# CLN5 intracellular trafficking protein (CLN5) in Sus scrofa

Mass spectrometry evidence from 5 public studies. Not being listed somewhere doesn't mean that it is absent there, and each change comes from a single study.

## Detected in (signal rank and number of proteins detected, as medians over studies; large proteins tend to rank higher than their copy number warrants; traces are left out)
• pituitary gland | #1500 of 6400 (1 study)
• pancreatic ductal organoids | #2700 of 8300 (1 study)
• endometrium | #3400 of 5100 (1 study)
• anterior pituitary cells | #4000 of 6400 (1 study)
• lung | #4100 of 6100 (1 study)